== Regulation of nuclear pre-mRNA domain-containing protein 1B (RPRD1B) in Homo sapiens [Q9NQG5] (entries 1 to 226 of 904) ==

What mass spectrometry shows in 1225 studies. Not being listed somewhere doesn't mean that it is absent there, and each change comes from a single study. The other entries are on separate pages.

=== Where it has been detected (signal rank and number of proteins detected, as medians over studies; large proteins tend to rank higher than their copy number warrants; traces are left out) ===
HMC3 cells [#470 of 8100 (2 studies, 390 to 550)]
COR-L24 cells [#530 of 8500 (1 study)]
SCC-25 cells [#330 of 3300 (1 study)]
HSC-6 cells [#350 of 3200 (1 study)]
PeTa cells [#390 of 3700 (1 study)]
HMy2.C1R cells [#580 of 7700 (1 study)]
SK-BR-3 cells [#540 of 5600 (3 studies, 390 to 1400)]
VL-17A cells [#570 of 6100 (1 study)]
iPSC-derived dopaminergic neurons [#710 of 8800 (1 study)]
naive T cells [#580 of 5400 (1 study)]
mammary epithelial and breast cancer cell lines [#530 of 4300 (1 study)]
SW1463 cells [#770 of 8600 (1 study)]
WaGa cells (Homo sapiens with Merkel cell polyomavirus) [#540 of 4200 (1 study)]
NLF cells [#500 of 3600 (1 study)]
rectal cancer [#540 of 4000 (1 study)]
SU.86.86 cells [#770 of 7900 (1 study)]
C-28/I2 cells [#540 of 3800 (1 study)]
SW480 and SW620 cells [#560 of 3700 (1 study)]
HCC827 cells [#630 of 4500 (2 studies, 510 to 760)]
medulloblastoma tumor [#880 of 8300 (1 study)]
MD55A3 cells [#840 of 7700 (1 study)]
QH cells [#580 of 3500 (1 study)]
T-ALL cells [#680 of 4800 (2 studies, 280 to 1100)]
hESC-derived organoids [#840 of 7200 (1 study)]
lung adenocarcinoma cells [#840 of 7100 (2 studies, 540 to 1100)]
memory T cells [#750 of 5500 (1 study)]
urothelial tumor cells [#630 of 3700 (1 study)]
HGEK-16 gingival keratinocytes [#570 of 3100 (1 study)]
NBL-S cells [#650 of 3900 (1 study)]
EA.hy926 cells [#930 of 7900 (2 studies, 820 to 1000)]
HGEK-16 gingival keratinocytes (Homo sapiens with Aggregatibacter aphrophilus with Aggregatibacter actinomycetemcomitans) [#610 of 3300 (1 study)]
ventricular zone [#540 of 2600 (1 study)]
C3A cells [#630 of 3400 (1 study)]
VCaP cells [#860 of 6300 (2 studies, 640 to 1100)]
medulloblastoma [#960 of 7700 (2 studies, 850 to 1100)]
skin tumor [#880 of 6500 (1 study)]
mobilized peripheral blood CD34+ cells [#1000 of 8300 (1 study)]
Flp-In 293 cells [#970 of 7700 (1 study)]
LP-1 cells [#1000 of 8100 (1 study)]
PNT1A cells [#830 of 5300 (1 study)]
KYSE-270 cells [#1000 of 8300 (1 study)]
HGEK-16 gingival keratinocytes (Homo sapiens with Aggregatibacter aphrophilus) [#660 of 3300 (1 study)]
Caco-2 cells [#800 of 4900 (6 studies, 200 to 1800)]
HGEK-16 gingival keratinocytes (Homo sapiens with Aggregatibacter actinomycetemcomitans) [#660 of 3300 (1 study)]
EBC-1 cells [#820 of 5000 (2 studies, 430 to 1200)]
HUVEC-CS cells [#890 of 5900 (1 study)]
glioma stem cells [#970 of 7000 (3 studies, 870 to 1300)]
PSN1 cells [#1100 of 8900 (1 study)]
colorectal cancer organoids [#920 of 6200 (3 studies, 590 to 1700)]
conventional CD4+ T cells [#640 of 3000 (1 study)]
HepAD38 cells [#780 of 4400 (1 study)]
HEK293T cells (Homo sapiens with Severe acute respiratory syndrome coronavirus 2) [#860 of 5200 (1 study)]
telencephalic organoids [#910 of 5900 (1 study)]
SK-N-BE(2)-C cells [#820 of 4700 (1 study)]
OPM-2 cells [#1100 of 8100 (1 study)]
BeWo b30 cells [#760 of 4000 (1 study)]
neural progenitor cells [#920 of 5700 (5 studies, 560 to 1200)]
leukemic stem/progenitor cells [#1100 of 7800 (1 study)]
SW480 cells [#990 of 6500 (9 studies, middle half 930 to 1300)]
urothelial tumoroids [#770 of 3800 (1 study)]
OVSAHO cells [#890 of 5000 (1 study)]
H441 cells [#1100 of 7600 (3 studies, 710 to 1400)]
iPSC-derived midbrain dopaminergic neurons [#1000 of 6800 (2 studies, 1000 to 1100)]
RD cells (Homo sapiens with Enterovirus A71) [#650 of 2600 (1 study)]
prostate cancer cells [#1100 of 7100 (3 studies, 960 to 1100)]
Merkel cell carcinoma xenograft tumor (Homo sapiens with Mus musculus) [#1300 of 11000 (1 study)]
MOLT-4 cells [#960 of 5600 (2 studies, 870 to 1000)]
tonsil [#910 of 5000 (1 study)]
OECM-1 cells [#1100 of 6700 (1 study)]
CD3+ T cells [#720 of 3100 (1 study)]
NCI-H292 cells [#580 of 2000 (1 study)]
EGI-1 cells [#990 of 5800 (1 study)]
acute myeloid leukemia cells [#860 of 4300 (1 study)]
AML blasts [#1000 of 5800 (2 studies, 930 to 1100)]
RT-112 cells [#680 of 2600 (2 studies, 460 to 900)]
liver metastasis [#1100 of 7000 (1 study)]
stem cell-derived islets [#920 of 4700 (1 study)]
KM12 cells [#990 of 5500 (2 studies, 660 to 1300)]
iPSC-derived podocytes [#790 of 3400 (1 study)]
22Rv1 cells [#960 of 5100 (9 studies, middle half 940 to 1300)]
cortical plate [#690 of 2600 (1 study)]
neurons [#1000 of 5800 (1 study)]
RD cells [#1200 of 7700 (2 studies, 990 to 1400)]
BxPC-3 cells [#780 of 3300 (3 studies, 780 to 1100)]
regulatory T cells [#770 of 3100 (1 study)]
HEK293 Flp-In cells [#1300 of 8400 (1 study)]
IMR-90 cells [#1200 of 7500 (1 study)]
teratoma [#810 of 3400 (1 study)]
OVCAR-3 cells [#1200 of 7300 (3 studies, 1100 to 1500)]
BT-20 cells [#1100 of 6000 (2 studies, 720 to 1400)]
TT cells [#1200 of 8100 (1 study)]
H460 cells [#960 of 4800 (2 studies, 710 to 1200)]
neural stem cells [#1300 of 8400 (2 studies, 1200 to 1300)]
KM12C cells [#1200 of 6800 (1 study)]
Caco-2 cells (Homo sapiens with Severe acute respiratory syndrome coronavirus 2) [#1000 of 5100 (4 studies, 420 to 1400)]
pericytes (Homo sapiens with Severe acute respiratory syndrome coronavirus 2) [#1100 of 6500 (1 study)]
A2780 cells [#1100 of 6100 (4 studies, 510 to 1600)]
DKFZ-BT66 cells [#1100 of 5700 (1 study)]
RH36 cells [#930 of 4300 (1 study)]
HepG2 cells [#1100 of 5800 (21 studies, middle half 900 to 1500)]
gastric cancer cell lines [#1300 of 7500 (1 study)]
CD4+ T cells [#1100 of 5200 (4 studies, 460 to 1500)]
U-87 MG cells [#1300 of 7400 (3 studies, 1100 to 1700)]
A375 cells [#1100 of 5800 (15 studies, middle half 920 to 1300)]
MKL-1 cells (Homo sapiens with Merkel cell polyomavirus) [#930 of 3900 (1 study)]
Huh1 cells [#1100 of 5900 (2 studies, 940 to 1300)]
T-REx-293 cells [#1200 of 7100 (2 studies, 1100 to 1400)]
pancreatic cancer cells [#1200 of 6300 (3 studies, 630 to 1200)]
ACH-3P cells [#760 of 2600 (1 study)]
peripheral blood AML blasts [#1100 of 5500 (1 study)]
SiHa cells (Homo sapiens with Human papillomavirus type 16) [#950 of 3900 (1 study)]
MAST109 cells [#1400 of 8700 (1 study)]
pericytes (Homo sapiens with Human immunodeficiency virus 1 with Severe acute respiratory syndrome coronavirus 2) [#1200 of 6500 (1 study)]
OE19 cells [#860 of 3200 (1 study)]
A375R cells [#1100 of 5600 (1 study)]
KM12SM cells [#1300 of 6700 (1 study)]
CD34+ hematopoietic stem/progenitor cells [#1300 of 7000 (1 study)]
U1 cells (Homo sapiens with Human immunodeficiency virus 1) [#1200 of 6400 (1 study)]
HT-29 cells [#1300 of 7100 (6 studies, 970 to 2300)]
naive B cells [#900 of 3300 (2 studies)]
OE33 cells [#1100 of 4600 (2 studies, 340 to 1800)]
ovary [#940 of 3600 (2 studies, 760 to 1100)]
peripheral blood leukemia cells [#1200 of 5600 (3 studies, 970 to 1200)]
SW1990 cells [#1300 of 7000 (1 study)]
chronic lymphocytic leukemia cells [#970 of 3800 (3 studies, 580 to 1400)]
NCI-H1650 cells [#910 of 3300 (1 study)]
cultured adipocytes [#1200 of 6000 (1 study)]
double-positive cells [#1200 of 5800 (1 study)]
Jurkat cells [#1200 of 5600 (19 studies, middle half 880 to 1400)]
dermal microvascular endothelial cells [#1300 of 6700 (2 studies, 980 to 1600)]
Ishikawa cells [#1200 of 5400 (2 studies, 850 to 1500)]
HCT-15 cells [#1200 of 5900 (2 studies, 430 to 2000)]
1321N1 cells [#1700 of 11000 (1 study)]
HSMM-C3 cells [#1000 of 4100 (1 study)]
SNU-423 cells [#1300 of 6600 (1 study)]
DKFZ-BT40 cells [#1200 of 5600 (1 study)]
thymus [#900 of 3100 (1 study)]
SeAx cells [#950 of 3500 (1 study)]
KURAMOCHI cells [#1200 of 5100 (1 study)]
QBI-293 cells [#1400 of 7000 (1 study)]
H1299 cells [#1400 of 7300 (3 studies, 900 to 1700)]
SQ20B cells [#920 of 3200 (1 study)]
ABC-1 cells [#940 of 3300 (1 study)]
HEL92.1.7 cells [#1200 of 5800 (1 study)]
pelvis [#1200 of 5400 (1 study)]
Panc 10.05 cells [#1200 of 5500 (1 study)]
articular chondrocytes [#1400 of 7200 (1 study)]
patient-derived glioblastoma cells [#1100 of 4100 (1 study)]
DU145 cells [#1300 of 6200 (2 studies, 1200 to 1400)]
embryoid bodies [#1400 of 7200 (1 study)]
pancreas [#1300 of 6200 (3 studies, 1300 to 2900)]
NIH:OVCAR-3 cells [#1200 of 4900 (1 study)]
vertebra [#1300 of 5700 (1 study)]
Flp-In T-REx 293 cells [#1500 of 8300 (1 study)]
RPMI-8226 cells [#1200 of 4900 (3 studies, 1000 to 1400)]
kidney organoids [#1000 of 3800 (2 studies, 760 to 1300)]
SW620 cells [#1200 of 5000 (6 studies, 840 to 1500)]
SCC61 cells [#960 of 3300 (1 study)]
skin organoid epidermis [#1400 of 7100 (1 study)]
NT2 cells [#1300 of 6100 (2 studies, 990 to 1600)]
SK-N-SH cells (Homo sapiens with West Nile virus) [#950 of 3200 (1 study)]
midbrain organoids [#1100 of 4400 (2 studies, 700 to 1500)]
AML cells [#1300 of 5800 (4 studies, 960 to 1800)]
HL-60 cells [#1200 of 5400 (5 studies, 640 to 2200)]
iPSC-derived cardiomyocytes [#1300 of 6000 (7 studies, 1100 to 2000)]
MDA-MB-415 cells [#1100 of 4000 (1 study)]
HEK293T cells (Homo sapiens with Human immunodeficiency virus 1) [#480 of 800 (1 study)]
A431 cells [#1300 of 6200 (4 studies, 680 to 2200)]
CD4+CCR6+ T cells [#1200 of 5000 (1 study)]
Huh7 cells (Homo sapiens with Severe acute respiratory syndrome coronavirus 2) [#1300 of 5900 (2 studies, 910 to 1700)]
choroid plexus organoids [#1400 of 6300 (1 study)]
MelJuSo cells [#1200 of 5000 (2 studies, 1100 to 1300)]
HEK293T cells [#1300 of 5300 (46 studies, middle half 930 to 1700)]
CD8+ T cells [#890 of 2600 (3 studies, 420 to 1000)]
N/TERT keratinocytes [#1200 of 4700 (1 study)]
frontal lobe [#940 of 3000 (1 study)]
peripheral blood mononuclear cells [#1300 of 5900 (5 studies, 1200 to 1600)]
iPSC-derived neuronal cells [#1500 of 7600 (1 study)]
peripheral blood leukocytes [#1100 of 4100 (1 study)]
3D intestinal model [#570 of 1100 (1 study)]
Hep3B2.1-7 cells [#1400 of 6600 (1 study)]
OV231 cells [#1500 of 7200 (1 study)]
HPNE cells [#1200 of 4900 (1 study)]
SK-N-SH cells [#1000 of 3300 (1 study)]
SK-N-SH cells (Homo sapiens with Japanese encephalitis virus) [#1000 of 3200 (1 study)]
NT2-D1 cells [#1200 of 4800 (1 study)]
BLM cells [#1600 of 7700 (1 study)]
lung microvascular endothelial cells [#1200 of 4600 (1 study)]
diffuse intrinsic pontine glioma cells [#900 of 2600 (1 study)]
induced regulatory T cells [#1000 of 3500 (1 study)]
B cells [#960 of 2900 (3 studies, 760 to 1200)]
OV81.2 cells [#1500 of 7200 (1 study)]
JSQ-3 cells [#1000 of 3300 (1 study)]
hepatic progenitor cells [#1000 of 3400 (1 study)]
LS1034 cells [#1600 of 7900 (1 study)]
HK-2 cells (Homo sapiens with Severe acute respiratory syndrome coronavirus 2) [#1200 of 4300 (1 study)]
KCNR cells [#1700 of 8700 (1 study)]
IMR-32 cells [#1000 of 3200 (1 study)]
NCI-H660 cells [#1700 of 9500 (1 study)]
SK-MEL-28 cells [#1500 of 7000 (2 studies, 1400 to 1600)]
Panc-1 cells [#1400 of 5900 (7 studies, 1300 to 2100)]
T24 cells [#1200 of 4400 (4 studies, 970 to 1400)]
SNU-C5 cells (Homo sapiens with Escherichia coli) [#1700 of 9100 (1 study)]
SNU-C5 cells [#1600 of 8000 (1 study)]
SNU-387 cells [#1400 of 6300 (2 studies, 1200 to 1700)]
HPAF-II cells [#1100 of 3800 (2 studies, 930 to 1300)]
SK-MEL-147 cells [#1600 of 8000 (1 study)]
HK-2 cells [#1200 of 4600 (2 studies, 740 to 1700)]
NB4 cells [#1300 of 4900 (2 studies, 940 to 1600)]
PC-3 cells [#1400 of 5800 (10 studies, middle half 1200 to 1500)]
A549 cells (Homo sapiens with Human adenovirus C serotype 5) [#1400 of 5600 (1 study)]
HBLAK cells [#900 of 2400 (1 study)]
Calu-3 cells (Homo sapiens with Severe acute respiratory syndrome coronavirus 2) [#1600 of 7400 (4 studies, 830 to 2700)]
CHLA-266 cells [#970 of 2700 (1 study)]
adipose tissue mast cells [#1000 of 3000 (1 study)]
lymphoblastoid cells [#1100 of 3600 (2 studies, 980 to 1200)]
Mast97 cells [#1700 of 8700 (1 study)]
293T cells (Homo sapiens with Severe acute respiratory syndrome coronavirus 2) [#1600 of 7600 (1 study)]
451Lu cells [#1200 of 4000 (1 study)]
KM12L4a cells [#1400 of 5600 (1 study)]
prostate cancer organoids [#1600 of 7100 (1 study)]
HCC1937 cells [#1200 of 4100 (1 study)]
ovarian tumor [#1600 of 7300 (3 studies, 1300 to 2500)]
CD34+ bone marrow cells [#1200 of 4100 (1 study)]
293T cells [#1400 of 5400 (2 studies, 1100 to 1600)]
Calu-3 cells [#1600 of 7400 (2 studies, 1200 to 2000)]